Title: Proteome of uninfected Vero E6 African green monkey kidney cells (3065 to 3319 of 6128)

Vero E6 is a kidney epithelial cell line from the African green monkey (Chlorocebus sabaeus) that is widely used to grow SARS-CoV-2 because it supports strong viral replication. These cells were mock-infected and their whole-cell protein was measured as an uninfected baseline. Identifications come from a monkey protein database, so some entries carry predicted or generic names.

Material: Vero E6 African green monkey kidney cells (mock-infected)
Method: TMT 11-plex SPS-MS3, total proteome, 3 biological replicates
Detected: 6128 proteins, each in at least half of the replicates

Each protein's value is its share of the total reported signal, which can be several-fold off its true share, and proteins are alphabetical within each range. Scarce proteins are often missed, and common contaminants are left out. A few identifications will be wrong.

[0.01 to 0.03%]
symbol,accession,protein name
A0A0D9QW82,A0A0D9QW82,GLOBIN domain-containing protein
A0A0D9QX21,A0A0D9QX21,Large ribosomal subunit protein uL1m
A0A0D9QYF6,A0A0D9QYF6,Metallothionein
A0A0D9R291,A0A0D9R291,MI domain-containing protein
A0A0D9R302,A0A0D9R302,Protein kinase domain-containing protein
A0A0D9R5P2,A0A0D9R5P2,Large ribosomal subunit protein mL49
A0A0D9R7N4,A0A0D9R7N4,SMC_N domain-containing protein
A0A0D9RBR0,A0A0D9RBR0,Large ribosomal subunit protein uL23m
A0A0D9RC37,A0A0D9RC37,Ribulose-phosphate 3-epimerase
A0A0D9RE60,A0A0D9RE60,CAP-ZIP_m domain-containing protein
A0A0D9RIC6,A0A0D9RIC6,Acylphosphatase
A0A0D9RIF5,A0A0D9RIF5,Guanine nucleotide-binding protein subunit gamma
A0A0D9RL54,A0A0D9RL54,MICOS complex subunit
A0A0D9RXH8,A0A0D9RXH8,ATPase dynein-related AAA domain-containing protein
A0A0D9S0A1,A0A0D9S0A1,S-adenosyl-L-methionine-dependent tRNA 4-demethylwyosine synthase TYW1
AAGAB,A0A0D9RLF9,Alpha and gamma adaptin binding protein
ABCF3,A0A0D9RM90,ATP binding cassette subfamily F member 3
ABHD16A,A0A0D9R8E3,Abhydrolase domain containing 16A
ABLIM1,A0A0D9QXX9,Actin binding LIM protein 1
ABT1,A0A0D9R6G7,Activator of basal transcription 1
ACSF3,A0A0D9S2T2,Acyl-CoA synthetase family member 3
ACSL1,A0A0D9S2F9,Acyl-CoA synthetase long chain family member 1
ACTR8,A0A0D9RKH0,Actin-related protein 8
AGFG1,A0A0D9R470,ArfGAP with FG repeats 1
ANXA7,A0A0D9R8M1,Annexin
AQP1,A0A0D9RQJ5,Aquaporin-1
ARID1B,A0A0D9RLB0,AT-rich interaction domain 1B
ARID4B,A0A0D9RCH0,AT-rich interaction domain 4B
ATG16L1,A0A0D9R217,Autophagy related 16 like 1
ATP6V1G1,A0A0D9RKJ3,V-type proton ATPase subunit G
BAX,A0A0D9S330,"BCL2 associated X, apoptosis regulator"
BCAT2,A0A0D9S2Z8,Branched-chain-amino-acid aminotransferase
BCKDHB,A0A0D9RXV4,Branched chain keto acid dehydrogenase E1 subunit beta
BRD4,A0A0D9R1C4,Bromodomain containing 4
C12orf10,A0A0D9QZM4,Chromosome 12 open reading frame 10
C8orf37,A0A0D9RJ69,Chromosome 8 open reading frame 37
CAP2,A0A0D9R5I4,Adenylyl cyclase-associated protein
CASC3,A0A0D9S331,CASC3 exon junction complex subunit
CASC4,A0A0D9RB42,Cancer susceptibility 4
CASP3,A0A0D9S2F1,Caspase 3
CBFB,A0A0D9QUQ5,Core-binding factor subunit beta
CCDC9,A0A0D9S2H6,Coiled-coil domain containing 9
CCDC93,A0A0D9RVF1,Coiled-coil domain containing 93
CCNH,A0A0D9RQK7,Cyclin H
CD81,A0A0D9RBI8,Tetraspanin
CDC37L1,A0A0D9R8V8,Cell division cycle 37 like 1
CDK5RAP3,A0A0D9S3P3,CDK5 regulatory subunit associated protein 3
CFAP20,A0A0D9QXL3,Cilia and flagella associated protein 20
CHD7,A0A0D9RPD9,Chromodomain helicase DNA binding protein 7
CHTOP,A0A0D9S5N0,Chromatin target of PRMT1
CLPB,A0A0D9QVV8,"ClpB homolog, mitochondrial AAA ATPase chaperonin"
CNN3,A0A0D9S6P9,Calponin 3
CNOT2,A0A0D9QVZ5,CCR4-NOT transcription complex subunit 2
CNOT4,A0A0D9R9Q8,CCR4-NOT transcription complex subunit 4
CNPY4,A0A0D9RZ34,Canopy FGF signaling regulator 4
COIL,A0A0D9QZX2,Coilin
CPSF6,A0A0D9QW47,Cleavage and polyadenylation specific factor 6
CRLF3,A0A0D9R2L0,Cytokine receptor like factor 3
CYBA,A0A0D9S296,Cytochrome b-245 alpha chain
D2HGDH,A0A0D9R0C0,D-2-hydroxyglutarate dehydrogenase
DAPK3,A0A0D9REQ5,Death associated protein kinase 3
DCAF6,A0A0D9RF68,DDB1 and CUL4 associated factor 6
DCBLD2,A0A0D9R123,"Discoidin, CUB and LCCL domain containing 2"
DDOST,A0A0D9S8C1,Dolichyl-diphosphooligosaccharide--protein glycosyltransferase 48 kDa subunit
DDX28,A0A0D9SAX2,DEAD-box helicase 28
DHDH,A0A0D9S329,Dihydrodiol dehydrogenase
DIDO1,A0A0D9RUJ1,Death inducer-obliterator 1
DMAP1,A0A0D9S7H8,DNA methyltransferase 1 associated protein 1
DMXL2,A0A0D9RFV8,Dmx like 2
DTL,A0A0D9RS86,Denticleless E3 ubiquitin protein ligase homolog
DUS2,A0A0D9QVK8,Dihydrouridine synthase 2
ECD,A0A0D9R8G6,Ecdysoneless cell cycle regulator
ECHDC3,A0A0D9RLQ8,Enoyl-CoA hydratase domain containing 3
EHBP1L1,A0A0D9R681,EH domain binding protein 1 like 1
EIF2B5,A0A0D9RM71,Eukaryotic translation initiation factor 2B subunit epsilon
EIF2D,A0A0D9RR06,Eukaryotic translation initiation factor 2D
EIF4EBP2,A0A0D9R7G4,Eukaryotic translation initiation factor 4E binding protein 2
ENG,A0A0D9RN07,Endoglin
ENPP4,A0A0D9RJE3,Ectonucleotide pyrophosphatase/phosphodiesterase 4
EPS8L2,A0A0D9RE81,EPS8 like 2
EXOC6,A0A0D9R2I1,Exocyst complex component
EYA3,A0A0D9S816,Eyes absent homolog
FAM162A,A0A0D9R4W7,Family with sequence similarity 162 member A
FARS2,A0A0D9R4S1,"Phenylalanyl-tRNA synthetase 2, mitochondrial"
FHOD1,A0A0D9QV26,Formin homology 2 domain containing 1
FKBP8,A0A0D9QZ65,Peptidylprolyl isomerase
FMR1,A0A0D9R4K7,Fragile X mental retardation 1
FOXJ3,A0A0D9S7L3,Forkhead box J3
FTSJ1,A0A0D9RLF6,Putative tRNA (cytidine(32)/guanosine(34)-2'-O)-methyltransferase
FUBP3,A0A0D9RQH8,Far upstream element binding protein 3
FUNDC2,A0A0D9R2K3,FUN14 domain containing 2
GALNT1,A0A0D9RZ91,Polypeptide N-acetylgalactosaminyltransferase
GATC,A0A0D9S4J0,"Glutamyl-tRNA(Gln) amidotransferase subunit C, mitochondrial"
GCLM,A0A0D9S6Q5,Glutamate-cysteine ligase modifier subunit
GDAP1,A0A0D9RM17,Ganglioside induced differentiation associated protein 1
GGA3,A0A0D9QXG3,"Golgi associated, gamma adaptin ear containing, ARF binding protein 3"
GGCT,A0A0D9RPV7,Gamma-glutamylcyclotransferase
GLE1,A0A0D9RP24,GLE1 RNA export mediator
GMPPB,A0A0D9RQ23,GDP-mannose pyrophosphorylase B
GPATCH8,A0A0D9S0S4,G-patch domain containing 8
GPC1,A0A0D9R0Y5,Glypican 1
GPS2,A0A0D9RHC4,G protein pathway suppressor 2
GRHPR,A0A0D9REF5,Glyoxylate and hydroxypyruvate reductase
GTF2E1,A0A0D9R498,General transcription factor IIE subunit 1
H6PD,A0A0D9S8Q1,Hexose-6-phosphate dehydrogenase/glucose 1-dehydrogenase
HERC4,A0A0D9R593,HECT and RLD domain containing E3 ubiquitin protein ligase 4
HIP1,A0A0D9RZY4,Huntingtin interacting protein 1
HNRNPA1L2,A0A0D9SBB0,Heterogeneous nuclear ribonucleoprotein A1 like 2
HOOK1,A0A0D9S748,Hook microtubule tethering protein 1
HSPB8,A0A0D9S4F0,Heat shock protein family B (small) member 8
INTS7,A0A0D9RS77,Integrator complex subunit 7
JAK1,A0A0D9S727,Tyrosine-protein kinase
KDSR,A0A0D9S019,3-ketodihydrosphingosine reductase
KIAA0319L,A0A0D9S7U0,KIAA0319 like
KIF21A,A0A0D9R4N9,Kinesin family member 21A
KNOP1,A0A0D9R5X3,Lysine rich nucleolar protein 1
KPNA4,A0A0D9RIK2,Importin subunit alpha
KRI1,A0A0D9R432,KRI1 homolog
LAMC1,A0A0D9RJJ4,Laminin subunit gamma 1
LLGL1,A0A0D9R738,LLGL scribble cell polarity complex component 1
LRRC42,A0A0D9S779,Leucine rich repeat containing 42
LRRFIP2,A0A0D9RNV4,LRR binding FLII interacting protein 2
MAP2K3,A0A0D9R5N3,Mitogen-activated protein kinase kinase 3
MCU,A0A0D9R8B5,Mitochondrial calcium uniporter
MED16,A0A0D9RJH3,Mediator of RNA polymerase II transcription subunit 16
MED29,A0A0D9QV39,Mediator complex subunit 29
MEMO1,A0A0D9RGE4,Mediator of cell motility 1
MIA3,A0A0D9RTM9,MIA SH3 domain ER export factor 3
MICAL3,A0A0D9RP54,"Microtubule associated monooxygenase, calponin and LIM domain containing 3"
MNAT1,A0A0D9RNW3,CDK-activating kinase assembly factor MAT1
MOCS2,A0A0D9RVQ6,Molybdopterin synthase catalytic subunit
MPP1,A0A0D9R2Z9,Membrane palmitoylated protein 1
MPP6,A0A0D9RNQ6,Membrane palmitoylated protein 6
MROH1,A0A0D9R8J3,Maestro heat like repeat family member 1
MRPL55,A0A0D9RV95,Mitochondrial ribosomal protein L55
MRPL57,A0A0D9RZW5,Mitochondrial ribosomal protein L57
MRPS2,A0A0D9RSW7,Mitochondrial ribosomal protein S2
MRPS22,A0A0D9RFG6,Mitochondrial ribosomal protein S22
MRPS6,A0A0D9RC38,Mitochondrial ribosomal protein S6
MRRF,A0A0D9RLQ3,Mitochondrial ribosome recycling factor
MTIF3,A0A0D9RZG2,Mitochondrial translational initiation factor 3
MTR,A0A0D9RBF8,Methionine synthase
NCAPG,A0A0D9RVD8,Non-SMC condensin I complex subunit G
NDC1,A0A0D9S783,NDC1 transmembrane nucleoporin
NDUFB11,A0A0D9RMS4,NADH:ubiquinone oxidoreductase subunit B11
NHEJ1,A0A0D9R7M3,Non-homologous end joining factor 1
NOL11,A0A0D9QVY7,Nucleolar protein 11
NPEPL1,A0A0D9RSR7,Aminopeptidase like 1
NT5C3B,A0A0D9S2C0,5'-nucleotidase
NUP58,A0A0D9RZI0,Nucleoporin 58
OCIAD1,A0A0D9RXA7,OCIA domain containing 1
ORC2,A0A0D9REL5,Origin recognition complex subunit 2
ORC3,A0A0D9RXN8,Origin recognition complex subunit 3
OSBPL11,A0A0D9R6M0,Oxysterol-binding protein
OXR1,A0A0D9RHA3,Oxidation resistance 1
PAAF1,A0A0D9QVM5,Proteasomal ATPase associated factor 1
PDS5B,A0A0D9RZ88,PDS5 cohesin associated factor B
PEX19,A0A0D9S3P8,Peroxisomal biogenesis factor 19
PGM3,A0A0D9RXT3,Phosphoacetylglucosamine mutase
PHYH,A0A0D9RL43,Phytanoyl-CoA 2-hydroxylase
PI4K2A,A0A0D9R0L1,Phosphatidylinositol 4-kinase type 2 alpha
PLEKHA2,A0A0D9RS99,Pleckstrin homology domain containing A2
PLOD2,A0A0D9RG30,"Procollagen-lysine,2-oxoglutarate 5-dioxygenase 2"
PLXDC2,A0A0D9RJF5,Plexin domain containing 2
PMF1,A0A0D9S4Y9,Polyamine modulated factor 1
PNPLA6,A0A0D9R7Y6,Patatin like phospholipase domain containing 6
POLR2L,A0A0D9RDR0,RNA polymerase II subunit L
PPIC,A0A0D9RQ45,Peptidyl-prolyl cis-trans isomerase
PRCP,A0A0D9QUP5,Prolylcarboxypeptidase
PRKAG1,A0A0D9R1J8,Protein kinase AMP-activated non-catalytic subunit gamma 1
PSMB4,A0A0D9S5T8,Proteasome subunit beta
PTPN14,A0A0D9RSP2,Tyrosine-protein phosphatase non-receptor type
PWP2,A0A0D9R6C5,Periodic tryptophan protein 2 homolog
RAB34,A0A0D9R479,"RAB34, member RAS oncogene family"
RABEP2,A0A0D9R1Z4,"Rabaptin, RAB GTPase binding effector protein 2"
RABL3,A0A0D9R492,"RAB, member of RAS oncogene family like 3"
RBM33,A0A0D9R2D7,RNA binding motif protein 33
RBM42,A0A0D9QWM1,RNA binding motif protein 42
RCL1,A0A0D9R8X8,RNA terminal phosphate cyclase like 1
RCN2,A0A0D9RQD5,Reticulocalbin 2
RELCH,A0A0D9S011,"RAB11 binding and LisH domain, coiled-coil and HEAT repeat containing"
RGS3,A0A0D9RJC7,Regulator of G protein signaling 3
RHOB,A0A0D9S9T1,Ras homolog family member B
RIC8A,A0A0D9RFX6,RIC8 guanine nucleotide exchange factor A
RILPL1,A0A0D9S535,Rab interacting lysosomal protein like 1
RIOK1,A0A0D9R4X4,Serine/threonine-protein kinase RIO1
RIOK2,A0A0D9RP30,RIO kinase 2
RNF214,A0A0D9S3B9,Ring finger protein 214
RNF216,A0A0D9RYL1,Ring finger protein 216
RRS1,A0A0D9SB50,Ribosome biogenesis regulatory protein
RSRC1,A0A0D9RI89,Arginine and serine rich coiled-coil 1
S100A16,A0A0D9S5N6,Protein S100
SCLY,A0A0D9R197,Selenocysteine lyase
SH2D4A,A0A0D9RVY5,SH2 domain containing 4A
SLC38A10,A0A0D9S4G4,Solute carrier family 38 member 10
SLC8A1,A0A0D9RJ37,Solute carrier family 8 member A1
SMG6,A0A0D9RMW4,SMG6 nonsense mediated mRNA decay factor
SMG8,A0A0D9R0M3,SMG8 nonsense mediated mRNA decay factor
SNRNP27,A0A0D9RRH4,Small nuclear ribonucleoprotein U4/U6.U5 subunit 27
SNX1,A0A0D9RJ47,Sorting nexin 1
SRI,A0A0D9RJ41,Sorcin
SRSF7,A0A0D9RIM7,Serine and arginine rich splicing factor 7
SS18,A0A0D9RYZ0,SS18 subunit of BAF chromatin remodeling complex
STK10,A0A0D9RB93,Serine/threonine kinase 10
STK38,A0A0D9RD24,Non-specific serine/threonine protein kinase
STT3B,A0A0D9RB92,STT3 oligosaccharyltransferase complex catalytic subunit B
STX18,A0A0D9RUP2,Syntaxin 18
SYF2,A0A0D9S871,SYF2 pre-mRNA splicing factor
SYNM,A0A0D9RWK3,Synemin
SYVN1,A0A0D9R5Q5,Synoviolin 1
TCIRG1,A0A0D9R901,V-type proton ATPase subunit a
TEX10,A0A0D9RFH4,Testis expressed 10
THG1L,A0A0D9RDV6,tRNA(His) guanylyltransferase
TIAL1,A0A0D9QXH3,TIA1 cytotoxic granule associated RNA binding protein like 1
TIMM10,A0A0D9R0Z2,Translocase of inner mitochondrial membrane 10
TMED10,A0A0D9RI92,Transmembrane p24 trafficking protein 10
TP53RK,A0A0D9RQT4,TP53 regulating kinase
TRA2A,A0A0D9RNK1,Transformer 2 alpha homolog
TRAPPC6A,A0A0D9S1U0,Trafficking protein particle complex 6A
TRIM47,A0A0D9QXY0,Tripartite motif containing 47
TRMT1L,A0A0D9RKB5,tRNA methyltransferase 1 like
TRMT6,A0A0D9RLX9,tRNA (adenine(58)-N(1))-methyltransferase non-catalytic subunit TRM6
TSC22D1,A0A0D9RYW2,TSC22 domain family member 1
TSPAN8,A0A0D9QVV2,Tetraspanin 8
TSPAN9,A0A0D9RFQ2,Tetraspanin
TTC38,A0A0D9QZ15,Tetratricopeptide repeat domain 38
TTC39C,A0A0D9RYW4,Tetratricopeptide repeat domain 39C
TUBGCP3,A0A0D9RY00,Gamma-tubulin complex component
TXLNA,A0A0D9S7X8,Taxilin alpha
TXLNG,A0A0D9RQM7,Taxilin gamma
TXNRD2,A0A0D9RHN5,Thioredoxin reductase 2
TYMS,A0A0D9RYF8,Thymidylate synthetase
UBA5,A0A0D9RDX8,Ubiquitin like modifier activating enzyme 5
UBE2NL,A0A0D9SA23,UBIQUITIN_CONJUGAT_2 domain-containing protein
UCHL5,A0A0D9RLR3,Ubiquitin carboxyl-terminal hydrolase
UHRF1BP1,A0A0D9RBT5,UHRF1 binding protein 1
UPF2,A0A0D9RLP5,UPF2 regulator of nonsense mediated mRNA decay
UQCRB,A0A0D9RJ49,Cytochrome b-c1 complex subunit 7
USP10,A0A0D9S1Y8,Ubiquitin carboxyl-terminal hydrolase
USP11,A0A0D9RMH3,Ubiquitin carboxyl-terminal hydrolase
USP47,A0A0D9QX69,Ubiquitin specific peptidase 47
VPS26C,A0A0D9R836,VPS26 endosomal protein sorting factor C
VPS33B,A0A0D9RWZ0,Vacuolar protein sorting-associated protein 33B
VPS36,A0A0D9RYJ8,Vacuolar protein sorting 36 homolog
VPS37B,A0A0D9S513,VPS37B subunit of ESCRT-I
VPS51,A0A0D9R5J4,VPS51 subunit of GARP complex
WASL,A0A0D9RD10,WASP like actin nucleation promoting factor
WBP2,A0A0D9QXW3,WW domain binding protein 2
XPNPEP3,A0A0D9R0M0,X-prolyl aminopeptidase 3
XRN1,A0A0D9RFT3,5'-3' exoribonuclease 1
YARS2,A0A0D9R4U7,Tyrosine--tRNA ligase
YBX1,A0A0D9S7K7,Y-box binding protein 1
ZGPAT,A0A0D9RVN3,Zinc finger CCCH-type and G-patch domain containing
ZNF503,A0A0D9R9Y4,Zinc finger protein 503
ZNF706,A0A0D9RHU6,Zinc finger protein 706